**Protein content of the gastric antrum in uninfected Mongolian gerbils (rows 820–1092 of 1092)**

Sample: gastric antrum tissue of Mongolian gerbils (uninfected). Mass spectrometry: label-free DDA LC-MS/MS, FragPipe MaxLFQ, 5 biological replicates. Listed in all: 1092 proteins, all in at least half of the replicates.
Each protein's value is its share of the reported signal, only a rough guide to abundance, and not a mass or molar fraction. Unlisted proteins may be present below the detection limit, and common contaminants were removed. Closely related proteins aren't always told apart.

| Gene or accession | Description | Organism | Share (ppm) | Detected in |
| --- | --- | --- | --- | --- |
| XP_021508456.1 | leucine-rich PPR motif-containing protein, mitochondrial |  | 55 | 4/5 |
| XP_021518043.1 | dystrobrevin alpha |  | 55 | 4/5 |
| XP_021513519.1 | methionine--tRNA ligase, cytoplasmic isoform X1 |  | 54 | 4/5 |
| XP_021484172.1 | desmoglein-2-like, partial |  | 54 | 5/5 |
| XP_021505408.1 | nucleolin |  | 54 | 5/5 |
| XP_021518919.1 | zinc finger protein 22 |  | 54 | 3/5 |
| XP_021512176.1 | N-acylneuraminate cytidylyltransferase |  | 54 | 5/5 |
| XP_021519631.1 | myeloperoxidase |  | 54 | 3/5 |
| XP_021491679.1 | eukaryotic translation initiation factor 5B isoform X1 |  | 54 | 5/5 |
| XP_005076622.1 | F-actin-capping protein subunit alpha-1 |  | 54 | 4/5 |
| XP_021487490.1 | short-chain specific acyl-CoA dehydrogenase, mitochondrial |  | 54 | 5/5 |
| XP_021496278.1 | isovaleryl-CoA dehydrogenase, mitochondrial |  | 54 | 4/5 |
| XP_021481890.1 | aspartyl aminopeptidase isoform X1 |  | 53 | 4/5 |
| Tnpo1 | Transportin-1 | Mus musculus | 53 | 5/5 |
| XP_021487952.1 | dnaJ homolog subfamily B member 1 |  | 53 | 5/5 |
| XP_021512011.1 | protein DJ-1 isoform X1 |  | 53 | 4/5 |
| XP_021514664.1 | signal peptidase complex subunit 2 |  | 53 | 3/5 |
| XP_021492474.1 | sorting nexin-5 isoform X2 |  | 53 | 3/5 |
| SNX6 | Sorting nexin-6 | Pongo abelii | 53 | 4/5 |
| XP_021485086.1 | UMP-CMP kinase |  | 53 | 4/5 |
| XP_021515993.1 | utrophin |  | 52 | 4/5 |
| XP_021491874.1 | TAR DNA-binding protein 43 |  | 52 | 3/5 |
| XP_021518797.1 | oxysterol-binding protein 1 |  | 52 | 4/5 |
| XP_021500024.1 | DNA topoisomerase 1 |  | 52 | 5/5 |
| XP_021507099.1 | clathrin interactor 1 isoform X3 |  | 51 | 5/5 |
| XP_021483364.1 | serrate RNA effector molecule homolog isoform X1 |  | 51 | 5/5 |
| XP_021487671.1 | translocation protein SEC62 |  | 51 | 3/5 |
| XP_021500657.1 | phosphomannomutase 2 |  | 51 | 4/5 |
| XP_021513702.1 | endophilin-B1 isoform X1 |  | 50 | 5/5 |
| XP_021490726.1 | plastin-2 |  | 50 | 3/5 |
| XP_021483449.1 | eukaryotic translation initiation factor 4 gamma 2 |  | 50 | 5/5 |
| XP_021490757.1 | glutaredoxin-3 |  | 50 | 5/5 |
| XP_021490047.1 | aldose 1-epimerase |  | 50 | 4/5 |
| XP_021491591.1 | sulfotransferase 1A1 |  | 49 | 5/5 |
| XP_021493972.1 | talin-2 isoform X2 |  | 49 | 5/5 |
| XP_021496638.1 | calpain small subunit 1 |  | 49 | 3/5 |
| Hnrnpf | Heterogeneous nuclear ribonucleoprotein F | Rattus norvegicus | 49 | 3/5 |
| XP_021518307.1 | omega-amidase NIT2-like |  | 49 | 3/5 |
| XP_021507024.1 | ATP-binding cassette sub-family F member 1 |  | 49 | 4/5 |
| XP_021506088.1 | CD2-associated protein |  | 49 | 4/5 |
| XP_021492686.1 | chromodomain-helicase-DNA-binding protein 4 isoform X1 |  | 49 | 4/5 |
| XP_021502527.1 | LIM and SH3 domain protein 1 |  | 48 | 3/5 |
| Mat2a | S-adenosylmethionine synthase isoform type-2 | Mus musculus | 48 | 3/5 |
| XP_021483278.1 | structural maintenance of chromosomes protein 1A |  | 48 | 5/5 |
| XP_021500440.1 | glycerol-3-phosphate phosphatase |  | 48 | 4/5 |
| Arf4 | ADP-ribosylation factor 4 | Mus musculus | 48 | 4/5 |
| XP_021491611.1 | coronin-1A |  | 47 | 4/5 |
| XP_021487091.1 | tubulin polymerization-promoting protein |  | 47 | 4/5 |
| XP_021504663.1 | plasminogen activator inhibitor 1 RNA-binding protein isoform X1 |  | 47 | 5/5 |
| XP_021500776.1 | nucleolar protein 56 |  | 47 | 3/5 |
| XP_021486547.1 | fibulin-1 isoform X1 |  | 47 | 3/5 |
| XP_021510473.1 | proliferation-associated protein 2G4 |  | 47 | 3/5 |
| XP_021510126.1 | integrin alpha-V |  | 47 | 5/5 |
| SMC3 | Structural maintenance of chromosomes protein 3 | Pongo abelii | 46 | 5/5 |
| XP_021489939.1 | phosphatidylinositol transfer protein alpha isoform isoform X1 |  | 46 | 3/5 |
| XP_021504614.1 | programmed cell death protein 4 |  | 46 | 5/5 |
| Rab8a | Ras-related protein Rab-8A | Mus musculus | 46 | 5/5 |
| XP_021493931.1 | transmembrane protein 43 |  | 46 | 4/5 |
| XP_021505405.1 | 26S proteasome non-ATPase regulatory subunit 1 |  | 46 | 4/5 |
| XP_021512891.1 | peptidyl-prolyl cis-trans isomerase FKBP3 |  | 46 | 3/5 |
| XP_021505881.1 | fibulin-5 isoform X1 |  | 46 | 4/5 |
| XP_021493821.1 | microtubule-associated protein 1S |  | 45 | 4/5 |
| XP_021512947.1 | cytosol aminopeptidase |  | 45 | 5/5 |
| XP_021483842.1 | sulfotransferase family cytosolic 1B member 1 |  | 45 | 5/5 |
| XP_021517240.1 | rho-associated protein kinase 1 isoform X1 |  | 45 | 5/5 |
| XP_021488850.1 | tyrosine-protein phosphatase non-receptor type 11 isoform X2 |  | 45 | 5/5 |
| XP_021509954.1 | heterogeneous nuclear ribonucleoprotein A0 |  | 45 | 3/5 |
| XP_021488685.1 | MICOS complex subunit MIC13 |  | 45 | 4/5 |
| XP_021499799.1 | microtubule-associated protein 1B |  | 45 | 4/5 |
| XP_021510977.1 | laminin subunit alpha-2-like, partial |  | 45 | 4/5 |
| XP_021502337.1 | general transcription factor II-I isoform X1 |  | 45 | 3/5 |
| XP_021488362.1 | adipocyte enhancer-binding protein 1 isoform X1 |  | 45 | 4/5 |
| XP_021500362.1 | vacuolar protein sorting-associated protein 35 |  | 44 | 5/5 |
| XP_021504579.1 | lamin-B2 isoform X1 |  | 43 | 5/5 |
| XP_021516918.1 | cytochrome P450 2C11, partial |  | 43 | 3/5 |
| XP_021500366.1 | dnaJ homolog subfamily A member 2 |  | 43 | 4/5 |
| XP_021510793.1 | protein kinase C beta type |  | 43 | 4/5 |
| XP_021489281.1 | pre-mRNA-processing-splicing factor 8 |  | 43 | 5/5 |
| XP_021495177.1 | protein flightless-1 homolog isoform X1 |  | 43 | 5/5 |
| XP_021497932.1 | stress-induced-phosphoprotein 1 |  | 43 | 5/5 |
| XP_021505571.1 | lysosome membrane protein 2 |  | 42 | 3/5 |
| XP_021508077.1 | serpin B5 |  | 42 | 4/5 |
| XP_021487382.1 | syntaxin-binding protein 3 |  | 42 | 3/5 |
| XP_021489117.1 | mitochondrial carrier homolog 1 isoform X2 |  | 42 | 3/5 |
| XP_021495526.1 | aminoacylase-1 isoform X1 |  | 42 | 4/5 |
| XP_021509531.1 | 5'-nucleotidase |  | 42 | 4/5 |
| XP_021488844.1 | endoplasmic reticulum resident protein 29 |  | 42 | 4/5 |
| XP_001159476.1 | 26S proteasome regulatory subunit 10B |  | 41 | 3/5 |
| XP_021513136.1 | nck-associated protein 1 isoform X1 |  | 41 | 3/5 |
| XP_021486414.1 | unconventional myosin-XVIIIa, partial |  | 41 | 5/5 |
| XP_021489123.1 | cathepsin D |  | 41 | 3/5 |
| XP_021516418.1 | pregnancy zone protein-like |  | 41 | 3/5 |
| XP_021510454.1 | extended synaptotagmin-1 |  | 41 | 5/5 |
| XP_021510879.1 | leucine-rich repeat-containing protein 47 |  | 41 | 4/5 |
| XP_021514408.1 | 5-oxoprolinase isoform X1 |  | 40 | 5/5 |
| XP_021487942.1 | phenylalanine--tRNA ligase alpha subunit |  | 40 | 4/5 |
| XP_021500807.1 | disks large homolog 1 isoform X2 |  | 40 | 3/5 |
| XP_021500361.1 | serine/threonine-protein kinase 24 isoform X1 |  | 40 | 5/5 |
| XP_021516415.1 | peptidyl-prolyl cis-trans isomerase FKBP4-like |  | 40 | 3/5 |
| XP_021491468.1 | integrin beta-4 isoform X2 |  | 40 | 4/5 |
| XP_021494445.1 | neural Wiskott-Aldrich syndrome protein |  | 40 | 3/5 |
| XP_021512842.1 | high mobility group nucleosome-binding domain-containing protein 3 isoform X1 |  | 40 | 3/5 |
| XP_021499900.1 | sorting nexin-1 |  | 40 | 3/5 |
| XP_016021296.1 | ras-related protein Rab-5B |  | 39 | 5/5 |
| XP_021519770.1 | dolichyl-diphosphooligosaccharide--protein glycosyltransferase subunit 2 isoform X1 |  | 39 | 5/5 |
| XP_021512391.1 | E3 SUMO-protein ligase RanBP2 isoform X1 |  | 39 | 4/5 |
| XP_021492327.1 | aminopeptidase B |  | 39 | 3/5 |
| XP_021490289.1 | fibrinogen gamma chain isoform X1 |  | 39 | 3/5 |
| XP_021492762.1 | dnaJ homolog subfamily C member 3 |  | 39 | 3/5 |
| XP_021515984.1 | integrin alpha-6 |  | 39 | 4/5 |
| XP_021489573.1 | myosin-14 isoform X1 |  | 39 | 4/5 |
| XP_021510094.1 | keratin, type II cytoskeletal 7 |  | 39 | 3/5 |
| XP_021495041.1 | synaptosomal-associated protein 23 isoform X1 |  | 39 | 3/5 |
| XP_021484880.1 | CD44 antigen |  | 39 | 3/5 |
| XP_021487517.1 | inter-alpha-trypsin inhibitor heavy chain H2 |  | 38 | 3/5 |
| XP_021490483.1 | BTB/POZ domain-containing protein KCTD14 |  | 38 | 4/5 |
| XP_021510286.1 | sarcoplasmic/endoplasmic reticulum calcium ATPase 3 |  | 38 | 5/5 |
| XP_021513849.1 | NADH dehydrogenase [ubiquinone] 1 beta subcomplex subunit 6 |  | 38 | 3/5 |
| XP_021510444.1 | SWI/SNF complex subunit SMARCC2 isoform X1 |  | 38 | 5/5 |
| XP_021486956.1 | insulin-degrading enzyme isoform X2 |  | 38 | 5/5 |
| XP_021508775.1 | myoferlin, partial |  | 38 | 5/5 |
| XP_021504598.1 | splicing factor 3A subunit 2 |  | 37 | 5/5 |
| XP_021490585.1 | peripherin isoform X1 |  | 37 | 4/5 |
| XP_021511409.1 | cAMP-dependent protein kinase type I-alpha regulatory subunit |  | 37 | 4/5 |
| XP_021484314.1 | protein SON isoform X1 |  | 37 | 4/5 |
| XP_021482505.1 | cordon-bleu protein-like 1 |  | 37 | 4/5 |
| XP_021489995.1 | angiotensin-converting enzyme-like |  | 37 | 5/5 |
| XP_021493584.1 | probable ATP-dependent RNA helicase DDX6 |  | 37 | 3/5 |
| XP_021511107.1 | SEC23-interacting protein |  | 36 | 3/5 |
| XP_021516500.1 | MICOS complex subunit MIC26 |  | 36 | 3/5 |
| XP_021509298.1 | CDGSH iron-sulfur domain-containing protein 2 |  | 36 | 4/5 |
| XP_021505735.1 | collagen alpha-1(XIV) chain isoform X1 |  | 36 | 3/5 |
| XP_021497413.1 | SUMO-activating enzyme subunit 2 isoform X1 |  | 36 | 3/5 |
| XP_021502206.1 |  |  | 35 | 3/5 |
| XP_021482908.1 | aminoacyl tRNA synthase complex-interacting multifunctional protein 1 isoform X2 |  | 35 | 4/5 |
| XP_021519572.1 | fructose-bisphosphate aldolase B |  | 35 | 3/5 |
| XP_021483921.1 | transcription elongation regulator 1 |  | 35 | 4/5 |
| XP_021502222.1 | phosphatidylinositide phosphatase SAC1 |  | 35 | 4/5 |
| XP_021512801.1 | argininosuccinate lyase |  | 35 | 3/5 |
| XP_021505564.1 | ecto-ADP-ribosyltransferase 3 isoform X2 |  | 35 | 3/5 |
| XP_021514845.1 | ankyrin-3 isoform X1 |  | 35 | 3/5 |
| XP_021517972.1 | 26S proteasome non-ATPase regulatory subunit 10 isoform X1 |  | 35 | 4/5 |
| XP_021518811.1 | RNA-binding protein Raly isoform X2 |  | 34 | 4/5 |
| XP_021519247.1 | propionyl-CoA carboxylase beta chain, mitochondrial, partial |  | 34 | 3/5 |
| XP_021487947.1 | peroxiredoxin-2 |  | 34 | 4/5 |
| XP_021502415.1 | ubiquitin-associated protein 2-like isoform X1 |  | 34 | 3/5 |
| XP_021499249.1 | ribosomal protein S6 kinase alpha-1 isoform X1 |  | 34 | 3/5 |
| XP_021501213.1 | eukaryotic translation initiation factor 5 |  | 34 | 4/5 |
| XP_021512301.1 | ferritin light chain |  | 34 | 3/5 |
| XP_021504449.1 | cytosolic non-specific dipeptidase |  | 34 | 3/5 |
| XP_021484297.1 | trifunctional purine biosynthetic protein adenosine-3 |  | 33 | 5/5 |
| XP_021515777.1 | 5'-AMP-activated protein kinase catalytic subunit alpha-1 |  | 33 | 5/5 |
| XP_021492652.1 | tyrosine-protein phosphatase non-receptor type 6 isoform X1 |  | 33 | 3/5 |
| XP_021518819.1 | cAMP-dependent protein kinase type II-alpha regulatory subunit |  | 33 | 5/5 |
| XP_021483058.1 | transcription factor A, mitochondrial-like |  | 33 | 3/5 |
| XP_021501158.1 | spectrin alpha chain, non-erythrocytic 1 isoform X1 |  | 32 | 3/5 |
| XP_021491467.1 | mitochondrial amidoxime reducing component 2 |  | 32 | 3/5 |
| XP_021488472.1 | NAD(P)H dehydrogenase [quinone] 1 isoform X1 |  | 32 | 3/5 |
| XP_021509650.1 | glyoxylate reductase/hydroxypyruvate reductase isoform X1 |  | 31 | 3/5 |
| XP_021513490.1 | dynactin subunit 2 isoform X1 |  | 31 | 5/5 |
| XP_021517987.1 | unconventional myosin-VI |  | 31 | 4/5 |
| XP_021500944.1 | protein unc-45 homolog A isoform X1 |  | 31 | 3/5 |
| XP_021504379.1 | echinoderm microtubule-associated protein-like 4 isoform X1 |  | 31 | 4/5 |
| XP_021495858.1 | inactive tyrosine-protein kinase 7 |  | 31 | 5/5 |
| XP_021516522.1 | AP2-associated protein kinase 1 |  | 31 | 5/5 |
| XP_021498096.1 | cell cycle and apoptosis regulator protein 2 isoform X1 |  | 31 | 3/5 |
| XP_021490902.1 | protein kinase C delta type isoform X1 |  | 31 | 3/5 |
| XP_021483014.1 | very-long-chain 3-oxoacyl-CoA reductase |  | 30 | 4/5 |
| XP_021489950.1 | 26S protease regulatory subunit 8 |  | 30 | 3/5 |
| XP_021512744.1 | presequence protease, mitochondrial isoform X1 |  | 29 | 4/5 |
| XP_021498813.1 | ADP-ribosylation factor |  | 29 | 3/5 |
| XP_021485341.1 | murinoglobulin-2-like |  | 29 | 3/5 |
| XP_021509765.1 | eukaryotic peptide chain release factor |  | 29 | 3/5 |
| XP_021504481.1 | E3 ubiquitin/ISG15 ligase TRIM25 isoform X1 |  | 29 | 3/5 |
| XP_021509577.1 | double-strand-break repair protein rad21 homolog |  | 29 | 4/5 |
| XP_021515708.1 | nicotinate phosphoribosyltransferase |  | 29 | 3/5 |
| XP_021508730.1 | xaa-Pro aminopeptidase 1 isoform X1 |  | 28 | 4/5 |
| XP_021520217.1 | 1,4-alpha-glucan-branching enzyme-like, partial |  | 28 | 3/5 |
| XP_021482016.1 | fatty aldehyde dehydrogenase isoform X1 |  | 28 | 3/5 |
| XP_021487207.1 | UDP-glucose:glycoprotein glucosyltransferase 1 |  | 28 | 3/5 |
| XP_021483959.1 | rho-associated protein kinase 2 |  | 28 | 3/5 |
| XP_021516099.1 | la-related protein 1 isoform X1 |  | 27 | 3/5 |
| XP_021509772.1 | GTPase KRas isoform X2 |  | 27 | 3/5 |
| XP_021482453.1 | spermine synthase |  | 27 | 3/5 |
| XP_021512762.1 | U5 small nuclear ribonucleoprotein 200 kDa helicase |  | 27 | 3/5 |
| XP_021496057.1 | nodal modulator 1 |  | 27 | 3/5 |
| NP_001002067.1 | splicing factor 3B subunit 6 |  | 27 | 4/5 |
| XP_021492178.1 | RNA-binding protein with multiple splicing isoform X1 |  | 27 | 3/5 |
| XP_021508259.1 | latent-transforming growth factor beta-binding protein 1-like |  | 27 | 3/5 |
| XP_021496207.1 | RNA-binding protein 12 isoform X6 |  | 26 | 3/5 |
| XP_021488286.1 | bcl-2-like protein 13 |  | 26 | 3/5 |
| XP_021504789.1 | stromal membrane-associated protein 1 isoform X1 |  | 26 | 3/5 |
| XP_021505221.1 | endophilin-B2 isoform X2 |  | 26 | 4/5 |
| XP_021504935.1 | casein kinase II subunit alpha |  | 26 | 5/5 |
| XP_021506062.1 | PC4 and SFRS1-interacting protein isoform X1 |  | 26 | 3/5 |
| XP_021482945.1 | ankyrin-2-like, partial |  | 26 | 5/5 |
| XP_021505515.1 | microtubule-associated protein 1A isoform X1 |  | 26 | 3/5 |
| XP_021514799.1 | proteasome subunit alpha type-6 |  | 26 | 3/5 |
| Eif4h | Eukaryotic translation initiation factor 4H | Mus musculus | 25 | 3/5 |
| XP_021488066.1 | putative oxidoreductase |  | 25 | 3/5 |
| XP_021492503.1 | nuclear factor 1 C-type isoform X1 |  | 25 | 4/5 |
| XP_021484979.1 | MICOS complex subunit MIC27 |  | 25 | 3/5 |
| XP_021487193.1 | UDP-glucose 4-epimerase |  | 25 | 3/5 |
| XP_021501934.1 | sickle tail protein homolog isoform X1 |  | 25 | 3/5 |
| XP_021508749.1 | extended synaptotagmin-2 isoform X1 |  | 25 | 3/5 |
| XP_021512160.1 | CD109 antigen isoform X1 |  | 25 | 3/5 |
| XP_021503417.1 | plasminogen isoform X1 |  | 25 | 3/5 |
| XP_021498041.1 | PRA1 family protein 3 |  | 24 | 3/5 |
| XP_021520082.1 |  |  | 24 | 3/5 |
| XP_021494185.1 | glycogen phosphorylase, muscle form |  | 24 | 3/5 |
| XP_021496499.1 | cytoskeleton-associated protein 5 |  | 24 | 3/5 |
| XP_021496506.1 | ADP-ribosylation factor |  | 24 | 4/5 |
| XP_021498842.1 | tubulin--tyrosine ligase-like protein 12 |  | 24 | 3/5 |
| XP_021498882.1 | plasma membrane calcium-transporting ATPase 1 isoform X1 |  | 24 | 3/5 |
| XP_021511369.1 | lanC-like protein 1 |  | 24 | 3/5 |
| XP_021490458.1 | calpain-5 isoform X1 |  | 24 | 4/5 |
| XP_021490174.1 | stomatin-like protein 2, mitochondrial isoform X1 |  | 24 | 3/5 |
| XP_021509663.1 | glycogen phosphorylase, liver form |  | 24 | 3/5 |
| XP_021512027.1 | ankycorbin isoform X1 |  | 23 | 3/5 |
| XP_021489804.1 | serine/threonine-protein kinase Nek9 |  | 23 | 3/5 |
| XP_021491699.1 | signal recognition particle subunit SRP68 |  | 23 | 4/5 |
| XP_005344733.1 | ribosome maturation protein SBDS |  | 23 | 3/5 |
| NP_001387844.1 | transcriptional activator protein Pur-alpha |  | 23 | 3/5 |
| XP_021501914.1 | dnaJ homolog subfamily C member 5 |  | 22 | 3/5 |
| XP_021488535.1 | 26S proteasome non-ATPase regulatory subunit 7 |  | 22 | 3/5 |
| XP_021484886.1 | murinoglobulin-1-like |  | 22 | 4/5 |
| XP_021507112.1 | cell division cycle and apoptosis regulator protein 1 |  | 21 | 3/5 |
| XP_021495204.1 | COP9 signalosome complex subunit 3 |  | 21 | 4/5 |
| XP_021495845.1 | kinesin light chain 4 |  | 21 | 3/5 |
| XP_021492701.1 | CD9 antigen |  | 21 | 3/5 |
| XP_021514866.1 | probable ubiquitin carboxyl-terminal hydrolase FAF-X |  | 21 | 3/5 |
| XP_003497369.1 | 26S proteasome regulatory subunit 6A isoform X1 |  | 21 | 5/5 |
| XP_021504187.1 | elongation factor 1-beta |  | 21 | 3/5 |
| Naa50 | N-alpha-acetyltransferase 50 | Mus musculus | 21 | 3/5 |
| XP_021486081.1 | ribosomal protein S6 kinase alpha-3-like, partial |  | 21 | 3/5 |
| XP_021513505.1 | phospholipase A-2-activating protein |  | 21 | 3/5 |
| XP_021490763.1 | mitochondrial fission factor |  | 20 | 4/5 |
| XP_021487368.1 | serine--tRNA ligase, cytoplasmic isoform X1 |  | 20 | 4/5 |
| XP_021509333.1 | RNA-binding protein 25 isoform X1 |  | 20 | 3/5 |
| XP_021482789.1 | pyrethroid hydrolase Ces2e-like |  | 20 | 3/5 |
| XP_021488425.1 | transmembrane emp24 domain-containing protein 4 |  | 20 | 3/5 |
| XP_021508370.1 | unconventional myosin-XVIIIa-like isoform X1 |  | 19 | 3/5 |
| XP_021497554.1 | xaa-Pro dipeptidase isoform X1 |  | 19 | 3/5 |
| XP_021504984.1 | cell division cycle 5-like protein |  | 19 | 3/5 |
| XP_021487874.1 | enhancer of mRNA-decapping protein 4 isoform X1 |  | 18 | 5/5 |
| XP_021498178.1 | phosphoribosylformylglycinamidine synthase |  | 18 | 3/5 |
| XP_021482225.1 | F-BAR domain only protein 2 |  | 18 | 3/5 |
| XP_021490259.1 | annexin A6 isoform X1 |  | 17 | 3/5 |
| Etf1 | Eukaryotic peptide chain release factor subunit 1 | Rattus norvegicus | 17 | 3/5 |
| XP_021497362.1 | dysferlin isoform X1 |  | 17 | 3/5 |
| XP_021482607.1 | 55 kDa erythrocyte membrane protein |  | 17 | 3/5 |
| Camk2g | Calcium/calmodulin-dependent protein kinase type II subunit gamma | Mus musculus | 17 | 3/5 |
| NP_001101587.1 | coatomer subunit zeta-1 |  | 16 | 3/5 |
| XP_021486298.1 | acyl-coenzyme A thioesterase 9, mitochondrial, partial |  | 16 | 3/5 |
| XP_021511019.1 | NEDD8-activating enzyme E1 regulatory subunit |  | 16 | 4/5 |
| XP_021506438.1 | long-chain-fatty-acid--CoA ligase 1 isoform X1 |  | 15 | 3/5 |
| XP_021487875.1 | glutaryl-CoA dehydrogenase, mitochondrial isoform X1 |  | 15 | 3/5 |
| XP_021486272.1 | proactivator polypeptide-like 1 |  | 14 | 3/5 |
| NP_001020869.1 | splicing factor 3A subunit 3 |  | 13 | 3/5 |
| XP_021519365.1 | protein-L-isoaspartate(D-aspartate) O-methyltransferase isoform X1 |  | 13 | 3/5 |
| XP_021493724.1 | regulator of nonsense transcripts 1 isoform X1 |  | 13 | 3/5 |
| XP_021485454.1 | eukaryotic translation initiation factor 3 subunit L, partial |  | 12 | 3/5 |
| XP_021520489.1 | 1,4-alpha-glucan-branching enzyme |  | 12 | 3/5 |
| XP_021492851.1 | 28S ribosomal protein S34, mitochondrial |  | 12 | 3/5 |
| NP_001253557.1 | obg-like ATPase 1 |  | 10 | 3/5 |
| XP_021494569.1 | heterogeneous nuclear ribonucleoprotein A/B isoform X2 |  | 9.7 | 3/5 |
| XP_021494580.1 | superkiller viralicidic activity 2-like 2, partial |  | 9.6 | 3/5 |
| XP_021516617.1 | 26S proteasome non-ATPase regulatory subunit 5 |  | 9.5 | 3/5 |
| XP_021514121.1 | protein scribble homolog isoform X1 |  | 9.2 | 3/5 |
| XP_021507131.1 | nucleolar RNA helicase 2 |  | 8.7 | 3/5 |
| XP_021517415.1 | ribosomal protein S6 kinase alpha-5 |  | 8.5 | 3/5 |
| XP_021501738.1 | cytospin-A |  | 7.9 | 3/5 |
| XP_021499481.1 | long-chain fatty acid transport protein 4 |  | 6.6 | 3/5 |